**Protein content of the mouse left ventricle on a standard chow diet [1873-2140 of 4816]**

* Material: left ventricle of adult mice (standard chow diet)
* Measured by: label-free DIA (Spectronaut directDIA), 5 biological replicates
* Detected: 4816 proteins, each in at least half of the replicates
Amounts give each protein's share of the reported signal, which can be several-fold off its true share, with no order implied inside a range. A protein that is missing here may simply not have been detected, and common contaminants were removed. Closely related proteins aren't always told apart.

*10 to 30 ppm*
Gene,Protein name
2310061I04Rik,RIKEN cDNA 2310061I04 gene
Abcf1,ATP-binding cassette sub-family F member 1
Abhd14b,Putative protein-lysine deacylase ABHD14B
Abhd16a,Phosphatidylserine lipase ABHD16A
Ace,Angiotensin-converting enzyme
Actl6a,Actin-like protein 6A
Aldh1l1,Cytosolic 10-formyltetrahydrofolate dehydrogenase
Ank1,Ankyrin-1
Aoc3,Amine oxidase [copper-containing] 3
Apmap,Adipocyte plasma membrane-associated protein
Apoc1,Apolipoprotein C-I
Appl1,DCC-interacting protein 13-alpha
Arcn1,Coatomer subunit delta
Arfgap2,ADP-ribosylation factor GTPase-activating protein 2
Arhgdib,Rho GDP-dissociation inhibitor 2
Armc1,Armadillo repeat-containing protein 1
Arpc5,Actin-related protein 2/3 complex subunit 5
Atp5if1,"ATPase inhibitor, mitochondrial"
Atp6v1e1,V-type proton ATPase subunit E 1
Bak1,Bcl-2 homologous antagonist/killer
Bnip3,BCL2/adenovirus E1B 19 kDa protein-interacting protein 3
Brox,BRO1 domain-containing protein BROX
Ca3,Carbonic anhydrase 3
Camk1,Calcium/calmodulin-dependent protein kinase type 1
Cap1,Adenylyl cyclase-associated protein 1
Cat,Catalase
Cbr2,Carbonyl reductase [NADPH] 2
Ccdc127,Coiled-coil domain-containing protein 127
Cct6a,T-complex protein 1 subunit zeta
Cd300lg,CMRF35-like molecule 9
Cd38,ADP-ribosyl cyclase/cyclic ADP-ribose hydrolase 1
Cdh5,Cadherin-5
Cdipt,CDP-diacylglycerol--inositol 3-phosphatidyltransferase
Cebpzos,Protein CEBPZOS
Cfi,Complement factor I
Chp1,Calcineurin B homologous protein 1
Ckap5,Cytoskeleton associated protein 5
Clasp1,CLIP associating protein 1
Clint1,Clathrin interactor 1
Clptm1,Putative lipid scramblase CLPTM1
Cmpk2,"UMP-CMP kinase 2, mitochondrial"
Cmtr1,Cap-specific mRNA (nucleoside-2'-O-)-methyltransferase 1
Cnn3,Calponin-3
Cobll1,Cordon-bleu protein-like 1
Col18a1,Collagen alpha-1(XVIII) chain
Col5a3,Collagen type V alpha 3 chain
Comtd1,Catechol O-methyltransferase domain-containing protein 1
Copb2,Coatomer subunit beta'
Cops5,COP9 signalosome complex subunit 5
Coro1a,Coronin-1A
Ctnnd1,Catenin delta-1
Ctps1,CTP synthase 1
Ctsb,Cathepsin B
Cul1,Cullin-1
Cyth1,Cytohesin-1
Czib,CXXC motif containing zinc binding protein
Dcps,m7GpppX diphosphatase
Dhrs7b,Dehydrogenase/reductase SDR family member 7B
Dip2b,Disco-interacting protein 2 homolog B
Dnajb2,DnaJ homolog subfamily B member 2
Dpp3,Dipeptidyl peptidase 3
Dpt,Dermatopontin
Dync1li2,Cytoplasmic dynein 1 light intermediate chain 2
E0CYV9,Uncharacterized protein C4orf54 homolog
Ears2,"Nondiscriminating glutamyl-tRNA synthetase EARS2, mitochondrial"
Efl1,Elongation factor-like GTPase 1
Egln1,Egl nine homolog 1
Ehhadh,Peroxisomal bifunctional enzyme
Eif4a3,Eukaryotic initiation factor 4A-III
Eif5,Eukaryotic translation initiation factor 5
Emc1,ER membrane protein complex subunit 1
Emc7,Endoplasmic reticulum membrane protein complex subunit 7
Enah,Protein enabled homolog
Eng,Endoglin
Entpd1,Ectonucleoside triphosphate diphosphohydrolase 1
Esam,Endothelial cell-selective adhesion molecule
Esyt1,Extended synaptotagmin-1
Faf1,FAS-associated factor 1
Fars2,"Phenylalanine--tRNA ligase, mitochondrial"
Fbl,rRNA 2'-O-methyltransferase fibrillarin
Fbxo40,F-box only protein 40
Fetub,Fetuin-B
Fitm2,Acyl-coenzyme A diphosphatase FITM2
Fmc1,Protein FMC1 homolog
Fubp1,Far upstream element (FUSE) binding protein 1
Galt,Galactose-1-phosphate uridylyltransferase
Gatc,"Glutamyl-tRNA(Gln) amidotransferase subunit C, mitochondrial"
Gda,Guanine deaminase
Glg1,Golgi apparatus protein 1
Gmfb,Glia maturation factor beta
Gna13,Guanine nucleotide-binding protein subunit alpha-13
Golga4,Golgin subfamily A member 4
Gpcpd1,Glycerophosphocholine phosphodiesterase GPCPD1
Gstt1,Glutathione S-transferase theta-1
H2-D1,"H-2 class I histocompatibility antigen, D-B alpha chain"
Hacd2,Very-long-chain (3R)-3-hydroxyacyl-CoA dehydratase 2
Hint3,Adenosine 5'-monophosphoramidase HINT3
Hmbs,Porphobilinogen deaminase
Hmgb2,High mobility group protein B2
Hmgb3,High mobility group protein B3
Hnrnpdl,Heterogeneous nuclear ribonucleoprotein D-like
Hpcal1,Hippocalcin-like protein 1
Hsp90b1,Endoplasmin
Hspb3,Heat shock protein beta-3
Hyou1,Hypoxia up-regulated protein 1
Igbp1,Immunoglobulin-binding protein 1
Ighg2b,Immunoglobulin heavy constant gamma 2B
Impdh2,Inosine-5'-monophosphate dehydrogenase 2
Inhca,Inhibitor of carbonic anhydrase
Inppl1,"Phosphatidylinositol 3,4,5-trisphosphate 5-phosphatase 2"
Ints1,Integrator complex subunit 1
Isca1,"Iron-sulfur cluster assembly 1 homolog, mitochondrial"
Isg15,Ubiquitin-like protein ISG15
Itga1,Integrin alpha-1
Itgb5,Integrin beta-5
Kank3,KN motif and ankyrin repeat domain-containing protein 3
Kcnj11,ATP-sensitive inward rectifier potassium channel 11
Kctd12,Potassium channel tetramerisation domain containing 12
Khdrbs1,"KH domain-containing, RNA-binding, signal transduction-associated protein 1"
Lactb2,Endoribonuclease LACTB2
Lamtor5,Ragulator complex protein LAMTOR5
Lancl2,LanC-like protein 2
Lias,"Lipoyl synthase, mitochondrial"
Lrpap1,Alpha-2-macroglobulin receptor-associated protein
Lrrc59,Leucine-rich repeat-containing protein 59
Lrrfip2,Leucine-rich repeat flightless-interacting protein 2
Lsmem2,Leucine-rich single-pass membrane protein 2
Lypla2,Acyl-protein thioesterase 2
Manf,Mesencephalic astrocyte-derived neurotrophic factor
Map7d1,MAP7 domain-containing protein 1
Mapkapk2,MAP kinase-activated protein kinase 2
Mars1,"Methionine--tRNA ligase, cytoplasmic"
Mcts1,Malignant T-cell-amplified sequence 1
Metap2,Methionine aminopeptidase 2
Mfge8,Lactadherin
Mpv17,Mitochondrial inner membrane protein Mpv17
Mrpl2,Large ribosomal subunit protein uL2m
Mrpl21,Large ribosomal subunit protein bL21m
Mrpl34,Large ribosomal subunit protein bL34m
Mrpl44,Large ribosomal subunit protein mL44
Mrpl49,Large ribosomal subunit protein mL49
Mrpl53,Large ribosomal subunit protein mL53
Mrps14,Small ribosomal subunit protein uS14m
Mrps18a,Large ribosomal subunit protein mL66
Mrps21,Small ribosomal subunit protein bS21m
Mrps28,Small ribosomal subunit protein bS1m
Mrps31,Small ribosomal subunit protein mS31
Mrps9,Small ribosomal subunit protein uS9m
mt-Nd2,NADH-ubiquinone oxidoreductase chain 2
Mug1,Murinoglobulin-1
Myh11,Myosin-11
Myo5a,Unconventional myosin-Va
Naalad2,N-acetylated-alpha-linked acidic dipeptidase 2
Nans,N-acetylneuraminate-9-phosphate synthase
Ndufaf5,"Arginine-hydroxylase NDUFAF5, mitochondrial"
Nhlrc2,NHL repeat-containing protein 2
Npc2,NPC intracellular cholesterol transporter 2
Nploc4,"NPL4 homolog, ubiquitin recognition factor"
Nptn,Neuroplastin
Nubpl,Iron-sulfur cluster transfer protein NUBPL
Nudt19,Acyl-coenzyme A diphosphatase NUDT19
Oat,"Ornithine aminotransferase, mitochondrial"
Ogt,UDP-N-acetylglucosamine--peptide N-acetylglucosaminyltransferase 110 kDa subunit
Pak2,Serine/threonine-protein kinase PAK 2
Pakap,PALM2-AKAP2 fusion protein
Pals2,Protein PALS2
Parl,"Presenilin-associated rhomboid-like protein, mitochondrial"
Pcyt1a,Choline-phosphate cytidylyltransferase A
Pdap1,28 kDa heat- and acid-stable phosphoprotein
Pea15,Astrocytic phosphoprotein PEA-15
Pfdn5,Prefoldin subunit 5
Phkb,Phosphorylase b kinase regulatory subunit beta
Phospho1,Phosphoethanolamine/phosphocholine phosphatase
Phyh,"Phytanoyl-CoA dioxygenase, peroxisomal"
Pin1,Peptidyl-prolyl cis-trans isomerase NIMA-interacting 1
Plpp3,Phospholipid phosphatase 3
Pml,Protein PML
Pnkd,Probable thioesterase PNKD
Pnpo,Pyridoxine-5'-phosphate oxidase
Poldip2,Polymerase delta-interacting protein 2
Ppp1r12a,Protein phosphatase 1 regulatory subunit 12A
Ppp1r12c,"Protein phosphatase 1, regulatory subunit 12C"
Ppp3r1,Calcineurin subunit B type 1
Preb,Guanine nucleotide-exchange factor SEC12
Prep,Prolyl endopeptidase
Prkab2,5'-AMP-activated protein kinase subunit beta-2
Prkag1,5'-AMP-activated protein kinase subunit gamma-1
Prnp,Major prion protein
Prodh,"Proline dehydrogenase 1, mitochondrial"
Prph,Peripherin
Psmb3,Proteasome subunit beta type-3
Psmb5,Proteasome subunit beta type-5
Psmd7,26S proteasome non-ATPase regulatory subunit 7
Pter,N-acetyltaurine hydrolase
Q5EBG8,Uncharacterized protein C1orf50 homolog
Rab6b,Ras-related protein Rab-6B
Rasip1,Ras-interacting protein 1
Rbm39,RNA-binding protein 39
Rcsd1,CapZ-interacting protein
Rhog,Rho-related GTP-binding protein RhoG
Rida,2-iminobutanoate/2-iminopropanoate deaminase
Rilp,Rab-interacting lysosomal protein
Rnf214,RING finger protein 214
Rpl39,Large ribosomal subunit protein eL39
Rrbp1,Ribosome-binding protein 1
Ruvbl2,RuvB-like 2
S100a8,Protein S100-A8
Safb2,Scaffold attachment factor B2
Sarnp,SAP domain-containing ribonucleoprotein
Sec31a,Protein transport protein Sec31A
Serpinb9,Leukocyte elastase inhibitor
Serping1,Plasma protease C1 inhibitor
Sf3b1,"Splicing factor 3b, subunit 1"
Slc25a22,Mitochondrial glutamate carrier 1
Slc25a51,Mitochondrial nicotinamide adenine dinucleotide transporter SLC25A51
Slc29a1,Equilibrative nucleoside transporter 1
Slc3a2,Amino acid transporter heavy chain SLC3A2
Sms,Spermine synthase
Smtn,Smoothelin
Sncg,Gamma-synuclein
Snx12,Sorting nexin-12
Spta1,"Spectrin alpha chain, erythrocytic 1"
Srsf4,Serine/arginine-rich splicing factor 4
Ssr4,Translocon-associated protein subunit delta
Stat5a,Signal transducer and activator of transcription 5A
Strap,Serine-threonine kinase receptor-associated protein
Stt3a,Dolichyl-diphosphooligosaccharide--protein glycosyltransferase subunit STT3A
Stub1,E3 ubiquitin-protein ligase CHIP
Sympk,Symplekin
Syngr1,Synaptogyrin-1
Tars3,"Threonine--tRNA ligase 2, cytoplasmic"
Tecrl,"Trans-2,3-enoyl-CoA reductase-like"
Thbs1,Thrombospondin 1
Thop1,Thimet oligopeptidase
Timm29,Mitochondrial import inner membrane translocase subunit Tim29
Tjp1,Tight junction protein 1
Tmed1,Transmembrane emp24 domain-containing protein 1
Tmem126b,"Complex I assembly factor TMEM126B, mitochondrial"
Tmem38b,Trimeric intracellular cation channel type B
Tmem70,"Transmembrane protein 70, mitochondrial"
Tmod3,Tropomodulin-3
Tmt1a,Methyltransferase like 7A1
Tnni3k,Serine/threonine-protein kinase TNNI3K
Tnpo1,Transportin-1
Tns2,Tensin-2
Tor1aip1,Torsin-1A-interacting protein 1
Tpd52,Tumor protein D52
Trappc3,Trafficking protein particle complex subunit 3
Trim28,Transcription intermediary factor 1-beta
Trip10,Cdc42-interacting protein 4
Trmu,Mitochondrial tRNA-specific 2-thiouridylase 1
Tsr2,Pre-rRNA-processing protein TSR2 homolog
Ttc19,"Tetratricopeptide repeat protein 19, mitochondrial"
Tubb2a,Tubulin beta-2A chain
Twf2,Twinfilin-2
U2af2,Splicing factor U2AF 65 kDa subunit
Uba3,NEDD8-activating enzyme E1 catalytic subunit
Ubac1,Ubiquitin-associated domain-containing protein 1
Ube2d1,Ubiquitin-conjugating enzyme E2 D1
Uggt1,UDP-glucose:glycoprotein glucosyltransferase 1
Upf1,Regulator of nonsense transcripts 1
Uqcc1,Ubiquinol-cytochrome c reductase complex assembly factor 1
Vamp5,Vesicle-associated membrane protein 5
Vbp1,Prefoldin subunit 3
Vldlr,Very low-density lipoprotein receptor
Vps4a,Vacuolar protein sorting-associated protein 4A
Vta1,Vacuolar protein sorting-associated protein VTA1 homolog
Znf512,Zinc finger protein 512